Low- versus standard-quality irradiated mouse 3T3-J2 feeder layers: conditioned-medium proteins at 16 h [1-243 of 486]

Lethally irradiated 3T3-J2 mouse fibroblasts are used as feeder layers that support expansion of epidermal keratinocyte stem cells. Medium conditioned for 16 hours by feeder layers judged low quality, meaning less supportive of stem cell growth, was compared with medium from standard-quality layers.

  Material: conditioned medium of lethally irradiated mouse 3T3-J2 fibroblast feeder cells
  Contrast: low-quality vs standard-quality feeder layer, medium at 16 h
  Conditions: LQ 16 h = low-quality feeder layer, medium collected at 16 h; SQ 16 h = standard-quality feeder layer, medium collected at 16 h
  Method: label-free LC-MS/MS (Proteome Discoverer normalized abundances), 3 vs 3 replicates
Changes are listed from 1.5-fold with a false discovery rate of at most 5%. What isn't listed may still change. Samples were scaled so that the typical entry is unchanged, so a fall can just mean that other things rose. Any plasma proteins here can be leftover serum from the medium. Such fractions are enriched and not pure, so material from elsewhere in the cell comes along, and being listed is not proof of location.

Of 1192 proteins compared, 268 were higher and 218 lower in “LQ 16 h” than in “SQ 16 h”.

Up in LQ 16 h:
gene	fold change	replicates agreeing
Tnc	96-fold	3/3
Timp1	49-fold	3/3
Tll1	45-fold	3/3
Spp1	41-fold	3/3
Adam15	29-fold	2/2
Hgf	17-fold	3/3
Spon2	16-fold	3/3
Ltbp3	15-fold	3/3
Col1a1	14-fold	3/3
Tnn	13-fold	3/3
Clu	12-fold	3/3
Fbln5	12-fold	3/3
Gpc1	11-fold	3/3
Ccl2	11-fold	3/3
Ubxn1	11-fold	3/3
Slpi	11-fold	3/3
Ecm1	11-fold	3/3
Igsf8	11-fold	3/3
Cxcl5	10-fold	3/3
Ccl7	9.9-fold	3/3
Il1rl1	9-fold	3/3
Colec12	8.5-fold	3/3
Serpinf1	8.1-fold	3/3
Igfbp6	8-fold	3/3
Mmp9	7.9-fold	3/3
Ppic	7.8-fold	3/3
Col3a1	7.8-fold	3/3
Serpine2	7.4-fold	3/3
Nid1	7.3-fold	3/3
Col1a2	7.3-fold	3/3
Islr	7.3-fold	3/3
Ppib	7.2-fold	3/3
Col2a1	7.1-fold	3/3
Bcat1	7.1-fold	3/3
Tyms	7-fold	3/3
Enpp2	7-fold	3/3
Fdps	6.9-fold	3/3
Idi1	6.9-fold	3/3
Col6a1	6.7-fold	3/3
Atp6ap2	6.6-fold	3/3
Srpx2	6.6-fold	3/3
Tfrc	6.4-fold	3/3
Fam20c	6.4-fold	3/3
Sparc	5.9-fold	3/3
Fstl1	5.8-fold	3/3
Vasn	5.7-fold	3/3
Masp1	5.6-fold	3/3
Sdc4	5.5-fold	3/3
Golm1	5.5-fold	3/3
Nucb1	5.5-fold	3/3
Sod3	5.2-fold	3/3
Col5a1	5.1-fold	3/3
Dlk1	5-fold	3/3
Cant1	4.9-fold	3/3
Cp	4.9-fold	3/3
Col6a2	4.9-fold	3/3
B4galt1	4.8-fold	3/3
Ist1	4.8-fold	3/3
Gprc5b	4.7-fold	3/3
Fbn1	4.7-fold	3/3
Cd81	4.6-fold	3/3
Ttyh2	4.6-fold	3/3
Pcolce	4.6-fold	3/3
Col11a1	4.5-fold	3/3
Pros1	4.5-fold	3/3
Pltp	4.5-fold	3/3
Cpe	4.5-fold	3/3
Btd	4.4-fold	3/3
Emilin1	4.4-fold	3/3
Sdcbp	4.4-fold	3/3
Matn2	4.4-fold	3/3
Brox	4.3-fold	3/3
Pdgfrl	4.3-fold	3/3
Igfbp4	4.2-fold	3/3
Ctsl	4.2-fold	3/3
Col5a2	4.2-fold	3/3
Ltbp1	4.1-fold	3/3
Cad	4.1-fold	3/3
Qsox1	4-fold	3/3
Man2a1	4-fold	3/3
Mmp19	4-fold	3/3
Igfbp7	4-fold	3/3
Hspg2	4-fold	3/3
Psph	4-fold	3/3
Loxl3	4-fold	3/3
Mgat2	4-fold	3/3
Chst14	3.9-fold	3/3
Slit2	3.9-fold	3/3
Tcn2	3.8-fold	3/3
App	3.8-fold	3/3
Col12a1	3.8-fold	3/3
Igf2	3.7-fold	3/3
Ext2	3.7-fold	3/3
Efemp1	3.7-fold	3/3
Prss23	3.7-fold	3/3
Asah1	3.6-fold	3/3
Selenop	3.6-fold	3/3
Cd82	3.5-fold	3/3
Efemp2	3.5-fold	3/3
Lamc1	3.5-fold	3/3
Cst3	3.4-fold	3/3
Lgals3bp	3.4-fold	3/3
Adam10	3.4-fold	3/3
Tfpi	3.3-fold	3/3
Pam	3.3-fold	3/3
Bmp1	3.3-fold	3/3
Eif4h	3.3-fold	3/3
Atp6ap1	3.3-fold	3/3
Ext1	3.2-fold	3/3
Minpp1	3.2-fold	3/3
Lama4	3.2-fold	3/3
Clstn1	3.1-fold	3/3

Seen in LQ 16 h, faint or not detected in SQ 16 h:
symbol	replicates detected
Pla2g7	3/3
Adamts7	3/3

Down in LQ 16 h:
gene	fold change	replicates agreeing
Dkc1	12-fold	3/3
Gnb1	11-fold	3/3
Ephx1	11-fold	3/3
Numa1	11-fold	2/2
Vdac1	10-fold	3/3
Cask	9.7-fold	3/3
Xdh	9.4-fold	3/3
Atp6v1b2	9.4-fold	3/3
Atp2b1	8.3-fold	3/3
Aldh1a1	8-fold	2/2
Atp2a2	7.8-fold	2/2
Fkbp5	7.8-fold	2/2
Svep1	6.5-fold	3/3
Gclc	6.2-fold	3/3
Adamtsl4	6.1-fold	2/2
Tmpo	5.7-fold	3/3
Pfkl	5.6-fold	2/2
Idh2	5.5-fold	3/3
Dcxr	4.9-fold	2/2
Gps1	4.9-fold	3/3
Tmem106b	4.9-fold	3/3
Ctnnb1	4.7-fold	3/3
Eprs1	4.6-fold	3/3
Slc16a1	4.5-fold	3/3
Mapk3	4.3-fold	3/3
Dctn1	4.2-fold	3/3
Vars1	4.2-fold	3/3
Vwa5a	4.2-fold	3/3
Samhd1	4.2-fold	3/3
Eps15l1	4.1-fold	2/2
Pck2	4-fold	3/3
Cpne1	3.9-fold	2/2
Ifi204	3.8-fold	3/3
H1-3	3.8-fold	3/3
Gda	3.6-fold	3/3
Ddx6	3.5-fold	2/2
Acadl	3.5-fold	2/2
Ap2a1	3.5-fold	3/3
Snrpn	3.5-fold	2/2
Farsb	3.4-fold	2/2
Snrpa	3.4-fold	3/3
Atp5pd	3.3-fold	2/2
Stk24	3.3-fold	2/2
Adk	3.3-fold	3/3
Hnrnpm	3.2-fold	3/3
Uso1	3.2-fold	3/3
Sf3b1	3.2-fold	3/3
Cav1	3.1-fold	3/3
Nit2	3.1-fold	3/3
Ddost	3.1-fold	2/2
Hdgfl3	3.1-fold	3/3
Apod	3.1-fold	3/3
Pnp	3.1-fold	3/3
Coro1b	3.1-fold	3/3
H1-4	3-fold	3/3
Myo1b	2.9-fold	2/2
Cndp2	2.9-fold	3/3
Snx2	2.9-fold	2/2
Nampt	2.9-fold	3/3
Scpep1	2.9-fold	3/3
U2af2	2.8-fold	2/2
Ptbp1	2.8-fold	3/3
Snrnp70	2.8-fold	3/3
Fmr1	2.8-fold	3/3
Aqp1	2.8-fold	3/3
H1-2	2.8-fold	3/3
Lars1	2.7-fold	3/3
H2ac7	2.7-fold	3/3
Cyb5a	2.7-fold	3/3
Ppp1r12a	2.7-fold	3/3
Ppp1r14b	2.7-fold	3/3
Ctnna1	2.7-fold	3/3
Pcnp	2.7-fold	3/3
Cs	2.7-fold	3/3
Tpd52l2	2.6-fold	3/3
Nt5c	2.6-fold	3/3
Sf3b2	2.6-fold	3/3
H1-5	2.6-fold	3/3
Bsg	2.6-fold	3/3
Myo1c	2.6-fold	3/3
Cbr3	2.6-fold	3/3
Asns	2.6-fold	3/3
Plpp3	2.6-fold	3/3
Mthfd1	2.6-fold	2/2
Ddx5	2.5-fold	3/3
Dld	2.5-fold	3/3
Hk1	2.5-fold	2/2
Snrpd3	2.5-fold	3/3
Eci1	2.5-fold	3/3
Lmna	2.5-fold	3/3
Apeh	2.5-fold	3/3
Ap2m1	2.5-fold	3/3
Ewsr1	2.5-fold	3/3
Ero1a	2.4-fold	3/3
Rpl22	2.4-fold	3/3
Dnm1	2.4-fold	3/3
Arsa	2.4-fold	3/3
Cstf2	2.4-fold	2/2
Nudcd2	2.4-fold	3/3
Gnai2	2.4-fold	3/3
Clic4	2.3-fold	3/3
Dlg1	2.3-fold	3/3
Phb1	2.3-fold	3/3
Ubap2l	2.3-fold	2/2
Ugdh	2.3-fold	3/3
Slc25a4	2.3-fold	3/3
Hnrnpu	2.3-fold	3/3
Atp6v1a	2.3-fold	2/2
Dync1h1	2.2-fold	3/3
H2bc7	2.2-fold	3/3
Atp5f1b	2.2-fold	3/3
Cope	2.2-fold	2/2

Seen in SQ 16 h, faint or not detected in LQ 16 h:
gene name	replicates detected
Safb	3/3
Rpl18a	3/3
Lzic	3/3
Ddx3x	3/3
Isg15	3/3
Serpina3g	3/3
Iars1	3/3
Rrm1	3/3
Aldh9a1	3/3
Matr3	3/3
H1-0	3/3
Tardbp	3/3
Serpina3c	3/3
Acy1	3/3
Aldh2	3/3
Hsd17b10	3/3
Stat3	3/3

Secreted proteins dominate the rise in the low-quality medium. These include tenascin-C and tenascin-N, osteopontin, Timp1, Tll1, Hgf, Mmp9, collagens I and III, and the chemokines Ccl2, Ccl7 and Cxcl5. Proteins that go down are mostly intracellular, such as Dkc1, Numa1, VDAC1, tRNA ligases and ribosomal proteins, and likely reflect different amounts of material leaking from the irradiated cells.